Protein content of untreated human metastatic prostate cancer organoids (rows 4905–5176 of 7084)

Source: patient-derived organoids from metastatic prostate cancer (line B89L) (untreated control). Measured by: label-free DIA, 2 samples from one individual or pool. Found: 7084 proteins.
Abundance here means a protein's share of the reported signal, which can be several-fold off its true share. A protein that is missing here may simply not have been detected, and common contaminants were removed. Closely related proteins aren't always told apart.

MED8 (Mediator of RNA polymerase II transcription subunit 8): 11 ppm; PTPRS (Receptor-type tyrosine-protein phosphatase S): 11 ppm; ADAM15 (Disintegrin and metalloproteinase domain-containing protein 15): 11 ppm; PBX1 (Pre-B-cell leukemia transcription factor 1): 11 ppm; CDYL (Chromodomain Y-like protein): 11 ppm; FAM174A (Membrane protein FAM174A): 11 ppm; WAC (WW domain-containing adapter protein with coiled-coil): 11 ppm; INPP5K (Inositol polyphosphate 5-phosphatase K): 11 ppm; SIPA1L1 (Signal-induced proliferation-associated 1-like protein 1): 11 ppm; CSNK1G3 (Casein kinase I isoform gamma-3): 11 ppm; ACTR6 (Actin-related protein 6): 11 ppm; MIF4GD (MIF4G domain-containing protein): 11 ppm; SYK (Tyrosine-protein kinase SYK): 11 ppm; TWSG1 (Twisted gastrulation protein homolog 1): 11 ppm; PHRF1 (PHD and RING finger domain-containing protein 1): 11 ppm; SELENOS (Selenoprotein S): 11 ppm; KRR1 (KRR1 small subunit processome component homolog): 11 ppm; MKLN1 (Muskelin): 11 ppm; HOMER2 (Homer protein homolog 2): 11 ppm; SLC66A2 (Solute carrier family 66 member 2): 11 ppm.
RICTOR (Rapamycin-insensitive companion of mTOR): 11 ppm; KLHDC4 (Kelch domain-containing protein 4): 11 ppm; DTNBP1 (Dysbindin): 11 ppm; FGGY (FGGY carbohydrate kinase domain-containing protein): 11 ppm; NUFIP2 (FMR1-interacting protein NUFIP2): 11 ppm; TSSC4 (U5 small nuclear ribonucleoprotein TSSC4): 11 ppm; AIF1L (Allograft inflammatory factor 1-like): 11 ppm; PAX1 (Paired box protein Pax-1): 11 ppm; CIZ1 (Cip1-interacting zinc finger protein): 11 ppm; ZNF609 (Zinc finger protein 609): 11 ppm; COX18 (Cytochrome c oxidase assembly protein COX18, mitochondrial): 11 ppm; PLPP1 (Phospholipid phosphatase 1): 11 ppm; SLC25A17 (Peroxisomal membrane protein PMP34): 11 ppm; GREM2 (Gremlin-2): 11 ppm; TOP2A (DNA topoisomerase 2-alpha): 11 ppm; RREB1 (Ras-responsive element-binding protein 1): 11 ppm; UBQLN4 (Ubiquilin-4): 11 ppm; CDC40 (Pre-mRNA-processing factor 17): 11 ppm; TRIM32 (E3 ubiquitin-protein ligase TRIM32): 11 ppm; OSBPL7 (Oxysterol-binding protein-related protein 7): 11 ppm.
MAPT (Microtubule-associated protein tau): 11 ppm; COA7 (Cytochrome c oxidase assembly factor 7): 11 ppm; FTSJ3 (pre-rRNA 2'-O-ribose RNA methyltransferase FTSJ3): 11 ppm; PTDSS1 (Phosphatidylserine synthase 1): 11 ppm; UCKL1 (Uridine-cytidine kinase-like 1): 11 ppm; DGLUCY (D-glutamate cyclase, mitochondrial): 11 ppm; BICD1 (Protein bicaudal D homolog 1): 11 ppm; KNOP1 (Lysine-rich nucleolar protein 1): 11 ppm; CD74 (HLA class II histocompatibility antigen gamma chain): 11 ppm; PARP16 (Protein mono-ADP-ribosyltransferase PARP16): 11 ppm; SRC (Proto-oncogene tyrosine-protein kinase Src): 11 ppm; TOR2A (Torsin-2A): 11 ppm; EEF2K (Eukaryotic elongation factor 2 kinase): 11 ppm; ANAPC4 (Anaphase-promoting complex subunit 4): 11 ppm; ZNF654 (Zinc finger protein 654): 11 ppm; FAM185A (Protein FAM185A): 11 ppm; CHMP7 (Charged multivesicular body protein 7): 11 ppm; UBE4B (Ubiquitin conjugation factor E4 B): 11 ppm; TVP23B (Golgi apparatus membrane protein TVP23 homolog B): 11 ppm; ARMC9 (LisH domain-containing protein ARMC9): 11 ppm.
MED15 (Mediator of RNA polymerase II transcription subunit 15): 11 ppm; CIC (Protein capicua homolog): 11 ppm; SLC5A6 (Sodium-dependent multivitamin transporter): 11 ppm; UBAP2 (Ubiquitin-associated protein 2): 11 ppm; CD55 (Complement decay-accelerating factor): 11 ppm; DNAJC25 (DnaJ homolog subfamily C member 25): 11 ppm; TBC1D10B (TBC1 domain family member 10B): 11 ppm; EP400 (E1A-binding protein p400): 11 ppm; VPS35L (VPS35 endosomal protein-sorting factor-like): 11 ppm; ECSIT (Evolutionarily conserved signaling intermediate in Toll pathway, mitochondrial): 11 ppm; SEPSECS (O-phosphoseryl-tRNA(Sec) selenium transferase): 11 ppm; NSMCE2 (E3 SUMO-protein ligase NSE2): 11 ppm; ZCCHC17 (Zinc finger CCHC domain-containing protein 17): 11 ppm; IFT140 (Intraflagellar transport protein 140 homolog): 11 ppm; SLC25A25 (Mitochondrial adenyl nucleotide antiporter SLC25A25): 11 ppm; FCHO2 (F-BAR domain only protein 2): 11 ppm; HLTF (Helicase-like transcription factor): 11 ppm; ARHGEF5 (Rho guanine nucleotide exchange factor 5): 11 ppm; RRP1B (Ribosomal RNA processing protein 1 homolog B): 11 ppm; HSPA13 (Heat shock 70 kDa protein 13): 11 ppm.
SLC35A2 (UDP-galactose translocator): 11 ppm; SHARPIN (Sharpin): 11 ppm; GORASP1 (Golgi reassembly-stacking protein 1): 11 ppm; RB1 (Retinoblastoma-associated protein): 11 ppm; ZMIZ1 (Zinc finger MIZ domain-containing protein 1): 11 ppm; ELF1 (ETS-related transcription factor Elf-1): 11 ppm; SDAD1 (Protein SDA1 homolog): 11 ppm; LRRC57 (Leucine-rich repeat-containing protein 57): 11 ppm; LMTK2 (Serine/threonine-protein kinase LMTK2): 11 ppm; CHKA (Choline kinase alpha): 11 ppm; MYCBP2 (E3 ubiquitin-protein ligase MYCBP2): 11 ppm; KREMEN1 (Kremen protein 1): 11 ppm; SYTL2 (Synaptotagmin-like protein 2): 11 ppm; CNOT7 (CCR4-NOT transcription complex subunit 7): 11 ppm; BRAT1 (Integrator complex assembly factor BRAT1): 11 ppm; ARHGAP6 (Rho GTPase-activating protein 6): 11 ppm; ENTPD6 (Ectonucleoside triphosphate diphosphohydrolase 6): 11 ppm; SP3 (Transcription factor Sp3): 11 ppm; HERC6 (Probable E3 ubiquitin-protein ligase HERC6): 11 ppm; KIF23 (Kinesin-like protein KIF23): 11 ppm.
TIMM8B (Mitochondrial import inner membrane translocase subunit Tim8 B): 11 ppm; THNSL2 (Threonine synthase-like 2): 11 ppm; NGLY1 (Peptide-N(4)-(N-acetyl-beta-glucosaminyl)asparagine amidase): 11 ppm; KATNA1 (Katanin p60 ATPase-containing subunit A1): 11 ppm; NSRP1 (Nuclear speckle splicing regulatory protein 1): 11 ppm; GALNT10 (Polypeptide N-acetylgalactosaminyltransferase 10): 11 ppm; CCDC88C (Protein Daple): 11 ppm; RETREG2 (Reticulophagy regulator 2): 11 ppm; ZNF598 (E3 ubiquitin-protein ligase ZNF598): 11 ppm; RNF121 (E3 ubiquitin ligase RNF121): 11 ppm; MYLK (Myosin light chain kinase, smooth muscle): 11 ppm; ROBO1 (Roundabout homolog 1): 11 ppm; RTF2 (Replication termination factor 2): 11 ppm; MRM3 (rRNA methyltransferase 3, mitochondrial): 11 ppm; TBC1D20 (TBC1 domain family member 20): 11 ppm; LIPT2 (Octanoyl-[acyl-carrier-protein]:protein N-octanoyltransferase LIPT2, mitochondrial): 11 ppm; ATF7 (Cyclic AMP-dependent transcription factor ATF-7): 11 ppm; UNC119 (Protein unc-119 homolog A): 11 ppm; RPF1 (Ribosome production factor 1): 11 ppm; CRLF3 (Cytokine receptor-like factor 3): 11 ppm.
HERPUD1 (Homocysteine-responsive endoplasmic reticulum-resident ubiquitin-like domain member 1 protein): 11 ppm; PRPF39 (Pre-mRNA-processing factor 39): 11 ppm; SLC37A1 (Glucose-6-phosphate exchanger SLC37A1): 11 ppm; ZNF687 (Zinc finger protein 687): 10 ppm; TMEM161A (Transmembrane protein 161A): 10 ppm; MEMO1 (Protein MEMO1): 10 ppm; FRMD4B (FERM domain-containing protein 4B): 10 ppm; TFB2M (Dimethyladenosine transferase 2, mitochondrial): 10 ppm; GBP1 (Guanylate-binding protein 1): 10 ppm; NOP16 (Nucleolar protein 16): 10 ppm; ZNF292 (Zinc finger protein 292): 10 ppm; NPM3 (Nucleoplasmin-3): 10 ppm; ATP9A (Probable phospholipid-transporting ATPase IIA): 10 ppm; KIF15 (Kinesin-like protein KIF15): 10 ppm; POLR1D (DNA-directed RNA polymerases I and III subunit RPAC2): 10 ppm; CC2D1B (Coiled-coil and C2 domain-containing protein 1B): 10 ppm; ARMC8 (Armadillo repeat-containing protein 8): 10 ppm; CASP2 (Caspase-2): 10 ppm; KANK1 (KN motif and ankyrin repeat domain-containing protein 1): 10 ppm; TRMT1L (tRNA (guanine(27)-N(2))-dimethyltransferase): 10 ppm.
FBXO2 (F-box only protein 2): 10 ppm; TMEM41A (Transmembrane protein 41A): 10 ppm; AGAP3 (Arf-GAP with GTPase, ANK repeat and PH domain-containing protein 3): 10 ppm; ABRAXAS1 (BRCA1-A complex subunit Abraxas 1): 10 ppm; LPIN2 (Phosphatidate phosphatase LPIN2): 10 ppm; PRKCA (Protein kinase C alpha type): 10 ppm; SLC25A22 (Mitochondrial glutamate carrier 1): 10 ppm; ENPP4 (Bis(5'-adenosyl)-triphosphatase ENPP4): 10 ppm; STX16 (Syntaxin-16): 10 ppm; CCZ1B/CCZ1 (Vacuolar fusion protein CCZ1 homolog B): 10 ppm; TRIT1 (tRNA dimethylallyltransferase): 10 ppm; C5orf22 (UPF0489 protein C5orf22): 10 ppm; NCOA2 (Nuclear receptor coactivator 2): 10 ppm; ERCC2 (General transcription and DNA repair factor IIH helicase subunit XPD): 10 ppm; MAPKAP1 (Target of rapamycin complex 2 subunit MAPKAP1): 10 ppm; MPHOSPH6 (M-phase phosphoprotein 6): 10 ppm; KHNYN (Protein KHNYN): 10 ppm; TXNDC15 (Thioredoxin domain-containing protein 15): 10 ppm; SMARCD3/SMARCD2/SMARCD1 (SWI/SNF-related matrix-associated actin-dependent regulator of chromatin subfamily D member 3): 10 ppm; SERINC5 (Serine incorporator 5): 10 ppm.
SYN3 (Synapsin-3): 10 ppm; ANGEL2 (Protein angel homolog 2): 10 ppm; ARAP1 (Arf-GAP with Rho-GAP domain, ANK repeat and PH domain-containing protein 1): 10 ppm; MACO1 (Macoilin): 10 ppm; GDPGP1 (GDP-D-glucose phosphorylase 1): 10 ppm; IFT56 (Intraflagellar transport protein 56): 10 ppm; DHFR (Dihydrofolate reductase): 10 ppm; AHCYL2 (Adenosylhomocysteinase 3): 10 ppm; ERCC1 (DNA excision repair protein ERCC-1): 10 ppm; INTS4 (Integrator complex subunit 4): 10 ppm; NUP62 (Nuclear pore glycoprotein p62): 10 ppm; SRGAP1 (SLIT-ROBO Rho GTPase-activating protein 1): 10 ppm; AKT1S1 (Proline-rich AKT1 substrate 1): 10 ppm; TTC13 (Tetratricopeptide repeat protein 13): 10 ppm; DHX8 (ATP-dependent RNA helicase DHX8): 10 ppm; ARSD (Arylsulfatase D): 10 ppm; P4HTM (Transmembrane prolyl 4-hydroxylase): 10 ppm; RBM7 (RNA-binding protein 7): 10 ppm; ZMYM3 (Zinc finger MYM-type protein 3): 10 ppm; FHOD3 (FH1/FH2 domain-containing protein 3): 10 ppm.
OTUD6B (Deubiquitinase OTUD6B): 10 ppm; CHPF (Chondroitin sulfate synthase 2): 10 ppm; SAMD9L (Sterile alpha motif domain-containing protein 9-like): 10 ppm; MYH14 (Myosin-14): 10 ppm; BBS4 (BBSome complex member BBS4): 10 ppm; FBXL20 (F-box/LRR-repeat protein 20): 10 ppm; SLC2A10 (Solute carrier family 2, facilitated glucose transporter member 10): 10 ppm; FBXO4 (F-box only protein 4): 10 ppm; HEATR3 (HEAT repeat-containing protein 3): 10 ppm; DNAJC12 (DnaJ homolog subfamily C member 12): 10 ppm; TUT1 (Speckle targeted PIP5K1A-regulated poly(A) polymerase): 10 ppm; PIK3R1 (Phosphatidylinositol 3-kinase regulatory subunit alpha): 10 ppm; RNASEH2A (Ribonuclease H2 subunit A): 10 ppm; KLHL11 (Kelch-like protein 11): 10 ppm; MISP3 (Uncharacterized protein MISP3): 10 ppm; SVIP (Small VCP/p97-interacting protein): 10 ppm; TMEM184A (Transmembrane protein 184A): 10 ppm; HGH1 (Protein HGH1 homolog): 10 ppm; SSU72 (RNA polymerase II subunit A C-terminal domain phosphatase SSU72): 10 ppm; RBM6 (RNA-binding protein 6): 10 ppm.
GLRX5 (Glutaredoxin-related protein 5, mitochondrial): 10 ppm; TLN2 (Talin-2): 10 ppm; ERCC3 (General transcription and DNA repair factor IIH helicase/translocase subunit XPB): 10 ppm; CMTM4 (CKLF-like MARVEL transmembrane domain-containing protein 4): 10 ppm; PEDS1 (Plasmanylethanolamine desaturase 1): 10 ppm; RBM42 (RNA-binding protein 42): 10 ppm; GATD1 (Glutamine amidotransferase-like class 1 domain-containing protein 1): 10 ppm; LMBRD2 (G-protein coupled receptor-associated protein LMBRD2): 10 ppm; ATG4B (Cysteine protease ATG4B): 9.9 ppm; MFAP1 (Microfibrillar-associated protein 1): 9.9 ppm; NF1 (Neurofibromin): 9.9 ppm; BLOC1S3 (Biogenesis of lysosome-related organelles complex 1 subunit 3): 9.9 ppm; UQCC6 (Ubiquinol-cytochrome c reductase complex assembly factor 6): 9.9 ppm; EFR3A (Protein EFR3 homolog A): 9.9 ppm; FRMD3 (FERM domain-containing protein 3): 9.9 ppm; FAM32A (Protein FAM32A): 9.9 ppm; DPY19L3 (Protein C-mannosyl-transferase DPY19L3): 9.9 ppm; CBL (E3 ubiquitin-protein ligase CBL): 9.9 ppm; XPC (DNA repair protein complementing XP-C cells): 9.9 ppm; GPCPD1 (Glycerophosphocholine phosphodiesterase GPCPD1): 9.9 ppm.
CEACAM1 (Cell adhesion molecule CEACAM1): 9.9 ppm; CYP4F2 (Cytochrome P450 4F2): 9.9 ppm; TAF6 (Transcription initiation factor TFIID subunit 6): 9.8 ppm; TBC1D8 (TBC1 domain family member 8): 9.8 ppm; GRPEL2 (GrpE protein homolog 2, mitochondrial): 9.8 ppm; NUDT6 (Nucleoside diphosphate-linked moiety X motif 6): 9.8 ppm; C5orf24 (UPF0461 protein C5orf24): 9.8 ppm; XXYLT1 (Xyloside xylosyltransferase 1): 9.8 ppm; IFITM3 (Interferon-induced transmembrane protein 3): 9.8 ppm; PARP2 (Poly [ADP-ribose] polymerase 2): 9.8 ppm; NDUFAF5 (Arginine-hydroxylase NDUFAF5, mitochondrial): 9.8 ppm; N4BP1 (NEDD4-binding protein 1): 9.8 ppm; OSBPL6 (Oxysterol-binding protein-related protein 6): 9.8 ppm; CYLD (Ubiquitin carboxyl-terminal hydrolase CYLD): 9.8 ppm; SAMD9 (Sterile alpha motif domain-containing protein 9): 9.8 ppm; CYP1A1 (Cytochrome P450 1A1): 9.8 ppm; FBXW5 (F-box/WD repeat-containing protein 5): 9.8 ppm; SASH1 (SAM and SH3 domain-containing protein 1): 9.8 ppm; SERINC3 (Serine incorporator 3): 9.8 ppm; TMBIM6 (Bax inhibitor 1): 9.7 ppm.
SAMD4B (Protein Smaug homolog 2): 9.7 ppm; GPR180 (Integral membrane protein GPR180): 9.7 ppm; POLR3B (DNA-directed RNA polymerase III subunit RPC2): 9.7 ppm; RECQL5 (ATP-dependent DNA helicase Q5): 9.7 ppm; WDR35 (WD repeat-containing protein 35): 9.7 ppm; RMC1 (Regulator of MON1-CCZ1 complex): 9.7 ppm; CACUL1 (CDK2-associated and cullin domain-containing protein 1): 9.7 ppm; SH3BP1 (SH3 domain-binding protein 1): 9.7 ppm; IFT88 (Intraflagellar transport protein 88 homolog): 9.7 ppm; SMG1 (Serine/threonine-protein kinase SMG1): 9.7 ppm; ARHGEF10 (Rho guanine nucleotide exchange factor 10): 9.7 ppm; EXOG (Nuclease EXOG, mitochondrial): 9.7 ppm; STEAP2 (Metalloreductase STEAP2): 9.6 ppm; HELLS (Lymphoid-specific helicase): 9.6 ppm; HMGN3 (High mobility group nucleosome-binding domain-containing protein 3): 9.6 ppm; QRSL1 (Glutamyl-tRNA(Gln) amidotransferase subunit A, mitochondrial): 9.6 ppm; CYHR1 (Cysteine and histidine-rich protein 1): 9.6 ppm; CHUK (Inhibitor of nuclear factor kappa-B kinase subunit alpha): 9.6 ppm; GATAD1 (GATA zinc finger domain-containing protein 1): 9.6 ppm; RAB12 (Ras-related protein Rab-12): 9.6 ppm.
WWC1 (Protein KIBRA): 9.6 ppm; RSRC1 (Serine/Arginine-related protein 53): 9.6 ppm; LAMB2 (Laminin subunit beta-2): 9.6 ppm; CLCN3 (H(+)/Cl(-) exchange transporter 3): 9.6 ppm; TMC5 (Transmembrane channel-like protein 5): 9.6 ppm; XYLT2 (Xylosyltransferase 2): 9.6 ppm; VPS37A (Vacuolar protein sorting-associated protein 37A): 9.6 ppm; SMC6 (Structural maintenance of chromosomes protein 6): 9.6 ppm; TTC17 (Tetratricopeptide repeat protein 17): 9.6 ppm; MAEA (E3 ubiquitin-protein transferase MAEA): 9.6 ppm; TRAPPC5 (Trafficking protein particle complex subunit 5): 9.6 ppm; FAM3A (Protein FAM3A): 9.6 ppm.